# cAMP-regulated phosphoprotein 19 (Arpp19), Mus musculus (entries 1 to 159 of 319)

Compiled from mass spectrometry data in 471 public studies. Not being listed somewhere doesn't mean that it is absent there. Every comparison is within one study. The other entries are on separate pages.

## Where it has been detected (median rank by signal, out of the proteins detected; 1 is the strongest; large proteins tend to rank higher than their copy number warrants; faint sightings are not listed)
  pancreatic cancer cells — no. 390 of 7100 (1 study)
  pancreatic cancer organoids — no. 400 of 5100 (1 study)
  muscle-tendon junction — no. 330 of 3400 (1 study)
  pancreatic epithelial cells — no. 440 of 5400 (1 study)
  colon (Mus musculus with Citrobacter rodentium) — no. 500 of 4700 (1 study)
  small cell lung cancer cells — no. 570 of 5700 (1 study)
  BV-2 cells — no. 690 of 6100 (4 studies, 570 to 970)
  bone marrow inflammatory monocytes — no. 760 of 6700 (1 study)
  renal proximal tubule cells — no. 440 of 2000 (1 study)
  intestine — no. 870 of 7800 (2 studies, 860 to 880)
  full-grown oocytes — no. 570 of 3200 (2 studies, 520 to 630)
  oocytes and preimplantation embryos — no. 530 of 2600 (1 study)
  mini-oocytes — no. 840 of 6000 (1 study)
  mast cells — no. 900 of 6600 (1 study)
  mammary tumor cells — no. 580 of 2700 (1 study)
  ovary — no. 1100 of 7900 (1 study)
  immortalized bone marrow-derived macrophages — no. 800 of 4400 (5 studies, 730 to 1100)
  neuroblastoma tumor — no. 1100 of 8200 (2 studies, 770 to 1500)
  tibialis anterior muscle — no. 610 of 2400 (2 studies, 380 to 850)
  cardiac outflow tract — no. 1000 of 6200 (1 study)
  cytotoxic T cells — no. 1000 of 6600 (5 studies, 920 to 1500)
  thymus — no. 1100 of 7800 (3 studies, 1100 to 1300)
  cultured microglia — no. 1100 of 7000 (1 study)
  activated splenocytes — no. 940 of 5000 (1 study)
  embryonic cerebral cortex — no. 1000 of 6200 (2 studies, 800 to 1300)
  spermatocytes — no. 1100 of 7000 (1 study)
  neural progenitor cells — no. 910 of 4600 (2 studies, 760 to 1100)
  lens — no. 770 of 3200 (1 study)
  1-cell embryo — no. 680 of 2500 (1 study)
  Pfa1 cells — no. 890 of 4100 (1 study)
  pancreas — no. 1200 of 7000 (3 studies, 200 to 1500)
  femur — no. 1100 of 6200 (1 study)
  T cells — no. 1100 of 6100 (3 studies, 570 to 1600)
  Hepa 1-6 cells — no. 1200 of 6100 (2 studies, 990 to 1300)
  skin — no. 1100 of 5500 (2 studies, 450 to 1700)
  blood progenitor cells — no. 1400 of 8300 (1 study)
  γδT17 cells — no. 1200 of 6100 (1 study)
  CD8+ T cells — no. 1200 of 6500 (12 studies, middle half 770 to 1700)
  late 2-cell embryo — no. 1100 of 5200 (2 studies, 880 to 1300)
  J774A.1 cells — no. 1200 of 5900 (1 study)
  pelvis — no. 1200 of 6100 (1 study)
  forearm bone — no. 1200 of 6400 (1 study)
  MutuDC cells — no. 1300 of 6400 (1 study)
  MII oocytes — no. 1200 of 5200 (3 studies, 1100 to 1200)
  Th2 cells — no. 1400 of 7100 (1 study)
  Renca cells — no. 500 of 920 (1 study)
  bEnd.3 cells — no. 1200 of 5300 (2 studies, 1100 to 1300)
  C2C12 myoblasts — no. 690 of 1700 (1 study)
  brainstem — no. 980 of 3300 (1 study)
  CD4+ T cells — no. 1500 of 7100 (7 studies, 730 to 4400)
  late 1-cell embryo — no. 1300 of 5200 (2 studies, 880 to 1600)
  soleus muscle — no. 1200 of 4500 (4 studies, 200 to 2000)
  large intestine — no. 1500 of 7300 (1 study)
  neural stem cells — no. 1100 of 4000 (3 studies, 860 to 2600)
  granulosa cells — no. 1000 of 3200 (1 study)
  leukemia stem cells — no. 1400 of 6100 (2 studies, 1400 to 1500)
  MEF cells — no. 1300 of 5100 (1 study)
  E0771 cells — no. 1400 of 6000 (1 study)
  lung adenocarcinoma cells — no. 1400 of 5500 (1 study)
  gonadal adipose tissue — no. 1500 of 6400 (1 study)
  peritoneal macrophages — no. 1500 of 6800 (1 study)
  striatum — no. 1400 of 5200 (6 studies, 650 to 3200)
  skin fibroblasts — no. 1400 of 5400 (1 study)
  nucleus accumbens — no. 770 of 1700 (2 studies, 640 to 900)
  activated B cells — no. 1700 of 7800 (2 studies, 990 to 2300)
  gastrocnemius muscle — no. 1200 of 4100 (3 studies, 860 to 1600)
  cortical projection neurons — no. 710 of 1400 (1 study)
  kidney tubules — no. 1500 of 6100 (2 studies, 1300 to 1700)
  blood myeloid cells — no. 1500 of 6000 (1 study)
  BMA3.1A7 cells — no. 1400 of 5500 (1 study)
  cortex — no. 1300 of 4600 (2 studies, 760 to 1900)
  hematopoietic progenitor cells — no. 1600 of 6600 (1 study)
  gonadal white adipocytes — no. 1700 of 7600 (1 study)
  hypothalamus — no. 1600 of 6300 (5 studies, 1100 to 1900)
  embryonic stem cells — no. 1400 of 5000 (21 studies, middle half 1200 to 2000)
  morula — no. 1300 of 4300 (2 studies, 670 to 2000)
  head — no. 1500 of 5800 (1 study)
  Hoxb8 progenitor cells — no. 1400 of 4800 (1 study)
  Paneth cells (Mus musculus with Salmonella enterica) — no. 1400 of 4600 (1 study)
  stomach — no. 1800 of 7700 (3 studies, 1400 to 2100)
  heart — no. 1400 of 4700 (18 studies, middle half 1100 to 1900)
  hepatoma cells — no. 1900 of 8600 (1 study)
  oocytes — no. 940 of 2000 (3 studies, 620 to 2200)
  NCU10K cells — no. 1200 of 3600 (1 study)
  Paneth cells — no. 1400 of 4600 (1 study)
  GT1-7 cells — no. 1300 of 3700 (1 study)
  spleen — no. 1900 of 7800 (8 studies, middle half 1400 to 2400)
  epididymal white adipose tissue — no. 1700 of 6200 (3 studies, 1400 to 2400)
  embryonic fibroblasts — no. 1500 of 5100 (22 studies, middle half 1000 to 2200)
  cardiac endothelial cells — no. 990 of 2100 (1 study)
  RAW264.7 cells — no. 1600 of 5300 (3 studies, 920 to 2200)
  intestinal organoids — no. 1500 of 4600 (3 studies, 1200 to 2100)
  B cells — no. 1700 of 6000 (1 study)
  microglia — no. 1700 of 6100 (6 studies, 1200 to 3300)
  prostate — no. 1200 of 3100 (2 studies, 1100 to 1300)
  Ba/F3 cells — no. 1400 of 4300 (2 studies, 1300 to 1600)
  cerebrospinal fluid — no. 1000 of 2200 (1 study)
  Neuro-2a cells — no. 1900 of 6900 (3 studies, 1500 to 2600)
  marginal zone B cells — no. 1600 of 4900 (1 study)
  splenic marginal zone B cells — no. 1600 of 4900 (1 study)
  aorta — no. 1400 of 4000 (4 studies, 1000 to 1900)
  cancer-associated fibroblasts — no. 1700 of 5500 (1 study)
  CLU177 cells — no. 1400 of 4100 (1 study)
  bone marrow-derived macrophages — no. 1800 of 6100 (9 studies, middle half 1100 to 2000)
  4-cell embryo — no. 1400 of 3600 (2 studies, 930 to 1800)
  kidney — no. 1900 of 6800 (9 studies, middle half 1400 to 2300)
  corpus callosum — no. 1600 of 5100 (2 studies, 820 to 2500)
  testis — no. 2000 of 7800 (4 studies, 720 to 3300)
  bone marrow-derived macrophages (Mus musculus with Mycobacterium avium) — no. 1100 of 2100 (1 study)
  gastruloids — no. 1600 of 5000 (1 study)
  skeletal muscle — no. 1400 of 3700 (11 studies, middle half 1000 to 2000)
  pericytes — no. 1700 of 5000 (1 study)
  reticulocytes — no. 1200 of 2700 (1 study)
  2-cell embryo — no. 1100 of 2200 (1 study)
  lymph node T cells — no. 2000 of 7000 (1 study)
  liver sinusoidal endothelial cells — no. 1900 of 6500 (1 study)
  peritoneal exudate cells — no. 1600 of 4700 (1 study)
  NIH-3T3 cells — no. 1700 of 4900 (7 studies, 1300 to 2200)
  cortical neurons — no. 1900 of 6500 (4 studies, 360 to 4800)
  C2C12 myotubes — no. 1500 of 3800 (3 studies, 1200 to 2500)
  lung — no. 2000 of 6300 (13 studies, middle half 1400 to 4000)
  blood plasma — no. 1200 of 2400 (1 study)
  cecum — no. 1600 of 4200 (1 study)
  brain — no. 1900 of 5600 (33 studies, middle half 1400 to 2500)
  bone marrow pro/pre-B cells — no. 1600 of 4200 (1 study)
  quadriceps muscle — no. 1400 of 3100 (3 studies, 590 to 1600)
  cerebral cortex — no. 1700 of 4800 (12 studies, middle half 1300 to 2100)
  subcutaneous adipose tissue — no. 2400 of 8700 (1 study)
  muscle stem cells — no. 2000 of 5900 (2 studies, 1600 to 2300)
  colon — no. 2300 of 8200 (4 studies, 1300 to 3300)
  AML cells — no. 1900 of 5600 (1 study)
  frontal cortex — no. 1400 of 2800 (2 studies, 290 to 2500)
  brown adipose tissue — no. 2000 of 6000 (4 studies, 1200 to 2600)
  pancreatic islets — no. 2200 of 7200 (4 studies, 1400 to 4600)
  motor cortex — no. 1200 of 2100 (1 study)
  MPC3 cells — no. 1300 of 2500 (1 study)
  spermatogonia — no. 2100 of 5900 (2 studies, 1700 to 2400)
  Th17 cells — no. 1800 of 4600 (2 studies, 1000 to 2600)
  osteoclasts — no. 1600 of 3400 (1 study)
  right ventricle — no. 1900 of 5000 (2 studies, 1600 to 2300)
  sciatic nerve — no. 1700 of 3800 (2 studies, 1300 to 2000)
  subcutaneous white adipose tissue — no. 2100 of 6100 (3 studies, 1700 to 2700)
  round spermatids — no. 2100 of 6100 (2 studies, 1500 to 2800)
  8-cell embryo — no. 1700 of 3900 (2 studies, 1500 to 1900)
  blastocyst — no. 1800 of 4400 (3 studies, 1700 to 2100)
  cerebellum — no. 2100 of 6000 (7 studies, 910 to 4000)
  spleen B cells — no. 2100 of 5900 (2 studies, 1800 to 2400)
  spleen T cells — no. 1600 of 3300 (1 study)
  Hoxb8-derived neutrophils — no. 1800 of 3900 (1 study)
  B16 cells — no. 2100 of 5600 (1 study)
  distal colon — no. 2200 of 6000 (1 study)
  left ventricle — no. 2000 of 4900 (3 studies, 1400 to 2700)
  forebrain excitatory neurons — no. 2000 of 4700 (1 study)
  posterior presomitic mesoderm — no. 2500 of 7400 (1 study)
  glomeruli — no. 2900 of 9700 (1 study)
  primary myoblasts — no. 2100 of 5000 (2 studies, 1500 to 2600)
  embryo — no. 2100 of 5400 (2 studies, 2000 to 2200)
  prefrontal cortex — no. 2100 of 5100 (3 studies, 2000 to 3900)
  cultured hippocampal neurons — no. 1900 of 4400 (1 study)